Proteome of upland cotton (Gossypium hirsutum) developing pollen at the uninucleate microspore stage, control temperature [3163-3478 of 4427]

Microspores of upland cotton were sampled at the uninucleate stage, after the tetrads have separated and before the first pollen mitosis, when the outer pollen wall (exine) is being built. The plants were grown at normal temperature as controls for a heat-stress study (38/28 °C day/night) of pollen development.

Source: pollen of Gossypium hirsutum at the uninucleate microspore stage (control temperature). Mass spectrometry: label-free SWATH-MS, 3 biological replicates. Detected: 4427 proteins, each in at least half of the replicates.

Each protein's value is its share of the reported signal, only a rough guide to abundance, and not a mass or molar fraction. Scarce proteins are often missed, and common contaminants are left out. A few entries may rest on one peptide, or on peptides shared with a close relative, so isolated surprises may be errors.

Rank	Gene	Description	Amount (ppm)
3163	LOC107920519	SUPPRESSOR OF ABI3-5	15
3164	LOC107958352	Developmentally-regulated G-protein 2	15
3165	LOC107957225	Protein YIF1B	15
3166	LOC107922952	Protein CURVATURE THYLAKOID 1B, chloroplastic	15
3167	LOC107932162	Pre-mRNA-processing factor 19	15
3168	LOC107950155	3-ketoacyl-CoA reductase 1	15
3169	LOC107936317	Syntaxin-132	15
3170	LOC107920680	Protein FMP32, mitochondrial	15
3171	LOC107924346	Cytochrome b561 and DOMON domain-containing protein	15
3172	LOC107909020	Dihydroorotate dehydrogenase (quinone), mitochondrial	15
3173	LOC107958916	E3 ubiquitin-protein ligase KEG	15
3174	LOC107899118	Alpha-crystallin domain-containing protein 22.3 isoform X2	15
3175	A0A1U8HTD0		15
3176	LOC107947218	Starch synthase, chloroplastic/amyloplastic	15
3177	LOC107924577	Aspartic proteinase 36	15
3178	LOC107950764	Acyl carrier protein	15
3179	LOC107924257	Purple acid phosphatase	15
3180	A0A1U8PD59		15
3181	LOC107920656	Branched-chain-amino-acid aminotransferase-like protein 1	15
3182	A0A1U8KLK7		15
3183	LOC107910679	Prostaglandin E synthase 2	15
3184	LOC107912111	Nuclear transport factor 2 isoform X1	15
3185	LOC107949050	Outer envelope protein 61	15
3186	LOC107888550	Alpha-1,4 glucan phosphorylase	15
3187	LOC107945246	Beta-catenin-like protein 1	15
3188	LOC107904306	Nucleolar and coiled-body phosphoprotein 1	15
3189	LOC107911742	V-type proton ATPase subunit C	15
3190	LOC107891680	Beta-glucosidase BoGH3B	15
3191	LOC107914617	Lysine--tRNA ligase	15
3192	LOC107923952	Actin-related protein 2/3 complex subunit 5	15
3193	LOC107927428	2-alkenal reductase (NADP(+)-dependent)	15
3194	LOC107959914	arsenate reductase (glutathione/glutaredoxin)	15
3195	A0A1U8IZ48		15
3196	LOC107939191	Carbamoyl-phosphate synthase large chain, chloroplastic	15
3197	LOC107929548	RNA-binding KH domain-containing protein RCF3 isoform X1	15
3198	LOC107951030	Splicing factor U2af small subunit B	15
3199	A0A1U8NJ60		15
3200	LOC107934852	Protein transport protein SEC23	15
3201	LOC107939204	Reticulon-4-interacting protein 1 homolog, mitochondrial-like	15
3202	LOC107928123	Momilactone A synthase	15
3203	LOC107938483	50S ribosomal protein L7/L12	15
3204	LOC107931662	UDP-glucose:glycoprotein glucosyltransferase isoform X1	15
3205	LOC107903905	Transmembrane 9 superfamily member	14
3206	LOC107897848	60S ribosomal protein L13	14
3207	LOC107938515	Cytochrome c	14
3208	LOC107956979	Carbonic anhydrase	14
3209	LOC107908136	Pectinesterase	14
3210	A0A1U8PR20		14
3211	LOC107898564	phenylalanine--tRNA ligase	14
3212	LOC107905329	Poly [ADP-ribose] polymerase tankyrase	14
3213	LOC107946200	Protein MICRORCHIDIA 7	14
3214	LOC107920491	Pathogenesis-related protein PR-4A	14
3215	LOC107913855	Nascent polypeptide-associated complex subunit beta	14
3216	LOC107897597	Protein GRIP-like	14
3217	LOC107926288	Glucosidase 2 subunit beta	14
3218	LOC107929798	Peptidyl-prolyl cis-trans isomerase CYP37, chloroplastic	14
3219	RHM2	UDP-glucose 4,6-dehydratase	14
3220	LOC107932997	Protein arginine N-methyltransferase	14
3221	LOC107896697	Peroxisomal fatty acid beta-oxidation multifunctional protein MFP2	14
3222	LOC107947406	Beta-galactosidase	14
3223	LOC107949226	Cellulose synthase-like protein D4 isoform X2	14
3224	pod10	Peroxidase	14
3225	LOC107948185	Rhodanese-like domain-containing protein 4, chloroplastic	14
3226	LOC107906351	Glutamyl-tRNA reductase-binding protein, chloroplastic isoform X1	14
3227	LOC107915406	Uncharacterized protein LOC107915406	14
3228	LOC107908472	60S ribosomal protein L13a-4	14
3229	LOC107954766	Aspartic proteinase NANA, chloroplast	14
3230	A0A1U8KSA8		14
3231	LOC107924264	Tubulin gamma chain	14
3232	LOC107934646	protein-serine/threonine phosphatase	14
3233	LOC107923818	mitogen-activated protein kinase	14
3234	LOC107960169	Fumarylacetoacetase	14
3235	LOC107941931	Beta-glucosidase BoGH3B isoform X1	14
3236	LOC107918117	DnaJ homolog subfamily B member 13	14
3237	14-3-3L	14-3-3-like protein	14
3238	LOC107962802	L-ascorbate peroxidase	14
3239	KCS7	3-ketoacyl-CoA synthase	14
3240	LOC107918069	MFP1 attachment factor 1	14
3241	LOC107920416	Isocitrate dehydrogenase [NADP]	14
3242	LOC107893548	Isocitrate dehydrogenase [NADP]	14
3243	A0A1U8JA26		14
3244	A0A1U8JMS0		14
3245	LOC107926317	Lysine--tRNA ligase	14
3246	LOC107908676	5'-methylthioadenosine/S-adenosylhomocysteine nucleosidase	14
3247	LOC107912382	Uncharacterized protein LOC107912382 isoform X1	14
3248	LOC107936091	Huntingtin-interacting protein K	14
3249	psbC	Photosystem II CP43 reaction center protein	14
3250	LOC107886254	DNA-directed RNA polymerases II and IV subunit 5A-like	14
3251	LOC107934105	40S ribosomal protein S16-like	14
3252	A0A1U8MP18		14
3253	A0A1U8IY55		14
3254	LOC107903879	PB1 domain-containing protein	14
3255	LOC107955363	Glucose-1-phosphate adenylyltransferase	14
3256	LOC107896575	Uncharacterized protein LOC107896575 isoform X1	14
3257	LOC107945224	Coatomer subunit delta	14
3258	LOC107950772	RNA polymerase II transcriptional coactivator KELP	14
3259	LOC107890215	Actin-depolymerizing factor 7	14
3260	LOC107910864	Metalloendoproteinase 1	14
3261	LOC107937189	Eukaryotic translation initiation factor	14
3262	LOC107924177	Heat shock factor-binding protein	14
3263	LOC107925641	ubiquitinyl hydrolase 1	14
3264	LOC107927107	Protein TIC110, chloroplastic	14
3265	LOC107949894	Pectinesterase	14
3266	LOC107914398	Uncharacterized protein At5g64816-like	14
3267	LOC107886994	Pectate lyase	14
3268	LOC107948232	poly(A)-specific ribonuclease	13
3269	A0A1U8KUD2		13
3270	LOC107960483	Uncharacterized PE-PGRS family protein PE_PGRS54-like	13
3271	LOC107900866	Peptidyl-prolyl cis-trans isomerase	13
3272	LOC107922526	peptidylprolyl isomerase	13
3273	LOC107954787	HMG-Y-related protein A	13
3274	LOC107889656	Oxysterol-binding protein-related protein 3A	13
3275	LOC107920425	Nucleolin 1 isoform X10	13
3276	LOC107927941	5'-methylthioadenosine/S-adenosylhomocysteine nucleosidase	13
3277	LOC107904429	Annexin	13
3278	LOC107922927	Monothiol glutaredoxin-S14, chloroplastic	13
3279	LOC107925883	26S proteasome regulatory subunit 4 homolog A	13
3280	LOC107932461	Transcription factor ABORTED MICROSPORES isoform X2	13
3281	LOC107961992	ATP synthase gamma chain, chloroplastic	13
3282	LOC107906393	Uncharacterized protein isoform X1	13
3283	LOC107922793	V-type proton ATPase subunit C	13
3284	LOC107949017	Uncharacterized protein	13
3285	LOC107946332	Sigma intracellular receptor 2	13
3286	LOC107942784	UDP-glucose:glycoprotein glucosyltransferase	13
3287	LOC107899531	Carbamoyl phosphate synthase small chain, chloroplastic	13
3288	LOC107911814	Vesicle transport v-SNARE 13 isoform X1	13
3289	LOC107907472	LOW QUALITY PROTEIN: ADP-ribosylation factor 1	13
3290	LOC107898802	S-adenosylmethionine synthase	13
3291	LOC107945871	G-box-binding factor 3 isoform X2	13
3292	LOC107957974	Calcium-transporting ATPase 1, endoplasmic reticulum-type	13
3293	LOC107942073	E3 ubiquitin-protein ligase CSU1	13
3294	LOC107911892	Cytochrome P450 family protein	13
3295	LOC107935461	Syntaxin-81 isoform X1	13
3296	LOC107942781	12S seed storage protein CRD isoform X2	13
3297	LOC107935042	CBS domain-containing protein CBSX2, chloroplastic	13
3298	LOC107918431	Receptor-like kinase LIP2	13
3299	A0A1U8LGS3		13
3300	LOC107904862	Quinone oxidoreductase-like protein 2 homolog	13
3301	LOC107931028	Glutamate decarboxylase	13
3302	PRF6	Profilin	13
3303	LOC107909565	Caffeoylshikimate esterase	13
3304	LOC107888631	Aldose 1-epimerase	13
3305	LOC107888376	Replication protein A 32 kDa subunit A isoform X2	13
3306	LOC107954781	Exosome complex exonuclease RRP44 homolog A	13
3307	LOC107903525	Universal stress protein PHOS32 isoform X1	13
3308	LOC107917792	Polyubiquitin	13
3309	LOC107952821	Kanadaptin isoform X3	13
3310	LOC107942119	Ribosome production factor 2 homolog	13
3311	LOC107927966	amidophosphoribosyltransferase	13
3312	LOC107957888	Probable pectin methylesterase CGR2	13
3313	LOC107962001	Aminomethyltransferase	13
3314	LOC107946977	Probable ATP synthase 24 kDa subunit, mitochondrial	13
3315	LOC107919071	fumarate hydratase	13
3316	HSP90a	Heat shock protein 90a	13
3317	LOC107894075	SNF1-related protein kinase regulatory subunit gamma-1-like	13
3318	LOC107934494	HMG-Y-related protein A	13
3319	LOC107925242	Aspartic proteinase A1 isoform X2	13
3320	LOC107908474	26S proteasome non-ATPase regulatory subunit 1 homolog	13
3321	LOC107896736	Alpha-soluble NSF attachment protein	13
3322	LOC107930650	60S ribosomal protein L12-3	13
3323	LOC107912053	Peroxidase	13
3324	LOC107960181	KxDL motif-containing protein 1	13
3325	LOC107915031	Fasciclin-like arabinogalactan protein 14	13
3326	LOC107918079	60S ribosomal protein L4	13
3327	LOC107894008	Damage-control phosphatase At2g17340 isoform X3	13
3328	LOC107893116	Large ribosomal subunit protein uL3c	13
3329	LOC107915778	Ribosomal protein S1, mitochondrial	13
3330	LOC107929017	Splicing factor 3B subunit 1-like	13
3331	LOC107943456	LOW QUALITY PROTEIN: chloroplast envelope quinone oxidoreductase homolog	13
3332	LOC107910224	non-specific serine/threonine protein kinase	13
3333	LOC107900856	AT-hook motif nuclear-localized protein	13
3334	LOC107892221	Glycerol-3-phosphate dehydrogenase [NAD(+)]	13
3335	LOC107920537	Nuclear transport factor 2	13
3336	LOC107906455	Pre-mRNA-processing-splicing factor 8A	13
3337	LOC107936357	Protein trichome birefringence-like 38	13
3338	LOC107914049	Ran-binding protein M homolog	13
3339	LOC107940079	Outer envelope pore protein 24A, chloroplastic	13
3340	LOC107959237	Structural maintenance of chromosomes protein	13
3341	LOC107922475	alcohol dehydrogenase	13
3342	LOC107941165	Tubulin beta chain	13
3343	LOC107931213	Thioredoxin-like 3-3	13
3344	LOC107961143	Anther-specific protein LAT52	13
3345	LOC107950566	LOW QUALITY PROTEIN: protein EXPORTIN 1A	13
3346	LOC107894239	Thiamine biosynthetic bifunctional enzyme TH1, chloroplastic	13
3347	LOC107915772	Pyruvate kinase	12
3348	LOC107923860	Chorismate synthase	12
3349	LOC107923871	Probable polygalacturonase	12
3350	LOC107955304	indole-3-glycerol-phosphate synthase	12
3351	LOC107951608	RNA helicase	12
3352	LOC107963855	Glycosyltransferase	12
3353	LOC107949529	Adenine nucleotide transporter BT1, chloroplastic/mitochondrial	12
3354	LOC107927512	hydroxyacylglutathione hydrolase	12
3355	LOC107952737	Photosystem II reaction center Psb28 protein	12
3356	LOC107946090	SWIM-type domain-containing protein	12
3357	A0A1U8NJ39		12
3358	LOC107906713	Glycosyltransferase	12
3359	LOC107912512	FAD-dependent oxidoreductase domain-containing protein 1	12
3360	LOC107900141	Protein RALF-like 4	12
3361	LOC107925693	PH domain-containing protein DDB_G0275795 isoform X1	12
3362	LOC107955241	60S ribosomal protein L13a-4	12
3363	LOC107947121	E3 ubiquitin-protein ligase UBR7	12
3364	LOC107959805	procollagen-proline 4-dioxygenase	12
3365	LOC107940331	NifU-like protein 2, chloroplastic	12
3366	LOC107943364	Outer envelope pore protein 16-2, chloroplastic isoform X2	12
3367	LOC107963854	Gamma-interferon-responsive lysosomal thiol protein	12
3368	LOC107936471	Sorbitol dehydrogenase isoform X1	12
3369	LOC107916369	Cysteine-rich repeat secretory protein 38	12
3370	LOC107924445	Eukaryotic peptide chain release factor GTP-binding subunit ERF3A isoform X1	12
3371	LOC107958209	Prostaglandin E synthase 2	12
3372	LOC107925873	WD repeat-containing protein 70	12
3373	LOC107931603	Pentatricopeptide repeat-containing protein At1g10270	12
3374	LOC107957639	Rieske domain-containing protein	12
3375	LOC107962841	Alpha-aminoadipic semialdehyde synthase isoform X1	12
3376	LOC107940634	Endoplasmin homolog	12
3377	LOC107911250	Mitochondrial phosphate carrier protein 3, mitochondrial	12
3378	LOC107897361	ESCRT-related protein CHMP1B	12
3379	LOC107925627	EF-hand domain-containing protein	12
3380	LOC107930239	START domain-containing protein	12
3381	LOC107937997	Succinate dehydrogenase assembly factor 2, mitochondrial	12
3382	LOC107953413	DUF7798 domain-containing protein	12
3383	LOC107911225	Aspartic proteinase nepenthesin-1	12
3384	LOC107930866	3-hydroxyisobutyryl-CoA hydrolase	12
3385	LOC107892841	Actin-depolymerizing factor 7	12
3386	A0A1U8IPV1		12
3387	A0A1U8JKL0		12
3388	LOC107930946	Protein C2-DOMAIN ABA-RELATED 4	12
3389	LOC107962101	Glycerol-3-phosphate dehydrogenase [NAD(+)]	12
3390	LOC107916408	25.3 kDa vesicle transport protein	12
3391	LOC107923172	CDGSH iron-sulfur domain-containing protein NEET	12
3392	LOC107924195	Protease Do-like 9	12
3393	A0A1U8JJ06		12
3394	LOC107907162	IAA-amino acid hydrolase ILR1-like 4	12
3395	LOC107914081	50S ribosomal protein L13	12
3396	LOC107900569	Transcription factor bHLH91	12
3397	LOC107897491	DNA-directed RNA polymerase subunit beta	12
3398	LOC107931605	Acetyl-coenzyme A synthetase	12
3399	LOC107953545	UPF0426 protein At1g28150, chloroplastic	12
3400	TPS5	(+)-delta-cadinene synthase	12
3401	LOC107912592	acetyl-CoA C-acyltransferase	12
3402	LOC107901121	Ectonucleotide pyrophosphatase/phosphodiesterase family member 3	12
3403	LOC107891182	Exocyst subunit Exo70 family protein	12
3404	LOC107894067	Probable protein arginine N-methyltransferase 6	12
3405	LOC107928365	Bifunctional aspartokinase/homoserine dehydrogenase 2, chloroplastic	12
3406	LOC107914409	Iron-sulfur assembly protein IscA, chloroplastic	12
3407	LOC107897258	DNA polymerase delta subunit 3	12
3408	A0A1U8P249		12
3409	LOC107906349	Calcium-transporting ATPase	12
3410	CBL3	Calcineurin B-like protein	12
3411	PK1	non-specific serine/threonine protein kinase	12
3412	LOC107941442	Chaperone protein ClpB1	12
3413	LOC107893941	Zinc finger matrin-type protein 2	12
3414	LOC107909666	2-methylene-furan-3-one reductase	12
3415	LOC107946285	HMG-Y-related protein B	11
3416	LOC107888354	Pyrrolidone-carboxylate peptidase	11
3417	LOC107911505	C-terminal binding protein AN	11
3418	LOC107910972	Importin subunit alpha	11
3419	A0A1U8JJI0		11
3420	A0A1U8JZ01		11
3421	LOC107922107	Uncharacterized protein	11
3422	LOC107906352	Uncharacterized protein isoform X1	11
3423	LOC107950468	non-specific serine/threonine protein kinase	11
3424	LOC107942029	50S ribosomal protein L25	11
3425	A0A1U8NSA9		11
3426	LOC107928135	Momilactone A synthase	11
3427	LOC107951934	Mitochondrial ATP synthase subunit G protein	11
3428	LOC107954730	Glucose-1-phosphate adenylyltransferase	11
3429	LOC107951622	Exocyst complex component SEC5	11
3430	LOC107934305	LIM domain-containing protein PLIM2b	11
3431	LOC107954596	Elongation factor G, mitochondrial	11
3432	A0A1U8MG57		11
3433	LOC107895718	Polyadenylate-binding protein 6 isoform X2	11
3434	A0A1U8LSQ1		11
3435	LOC107951363	Uncharacterized protein At4g26450 isoform X2	11
3436	LOC107903852	5-methyltetrahydropteroyltriglutamate--homocysteine S-methyltransferase	11
3437	LOC107952591	Transmembrane protein	11
3438	LOC107920497	Ubiquitin receptor RAD23	11
3439	LOC107945813	Protein CHAPERONE-LIKE PROTEIN OF POR1, chloroplastic isoform X1	11
3440	LOC107951883	Uncharacterized protein	11
3441	LOC107919774	Late embryogenesis abundant protein, group 3	11
3442	LOC107957498	Patellin-3	11
3443	LOC107917786	50S ribosomal protein L24, chloroplastic	11
3444	A0A1U8PMK3		11
3445	LOC107950819	Short-chain dehydrogenase/reductase	11
3446	A0A1U8MHT3		11
3447	LOC107957301	Clathrin heavy chain	11
3448	LOC107959621	3-methyl-2-oxobutanoate dehydrogenase (2-methylpropanoyl-transferring)	11
3449	A0A1U8P5Y6		11
3450	LOC107892125	Nuclear pore complex protein GP210	11
3451	LOC107949134	Copper-transporting ATPase PAA1, chloroplastic	11
3452	LOC107935023	Protein TIC 21, chloroplastic	11
3453	LOC107918951	RING-type E3 ubiquitin transferase	11
3454	LOC107945588	Ras-related protein RABH1b	11
3455	A8W7W1	Peroxidase	11
3456	CFL1	1,3-beta-glucan synthase	11
3457	LOC107941454	Probable calcium-binding protein CML27	11
3458	LOC107929341	Heat shock 22 kDa protein, mitochondrial	11
3459	LOC107934324	mitochondrial processing peptidase	11
3460	A0A1U8P4M3		11
3461	LOC107938152	SKP1-like protein	11
3462	A0A1U8K0R4		11
3463	LOC107929257	K(+) efflux antiporter 2, chloroplastic	11
3464	A0A1U8LWC7		11
3465	LOC107905088	Cytochrome c oxidase subunit 6b-1	11
3466	LOC107953094	Uncharacterized protein	11
3467	LOC107938692	AUGMIN subunit 7	11
3468	LOC107941539	Peroxidase	11
3469	LOC107888533	Nuclear transport factor 2	11
3470	A0A1U8NQ07		11
3471	LOC107886867	Mitochondrial import receptor subunit TOM40-1	11
3472	LOC107929250	Cytochrome P450 87A3	11
3473	LOC107945767	Biogenesis of lysosome-related organelles complex 1 subunit 2-like	11
3474	LOC107932497	Arogenate dehydratase	11
3475	LOC107951555	Syntaxin-81	11
3476	LOC107921779	WD repeat-containing protein 74	11
3477	LOC107939164	Transmembrane 9 superfamily member	11
3478	LOC107931196	T-complex protein 1 subunit eta	11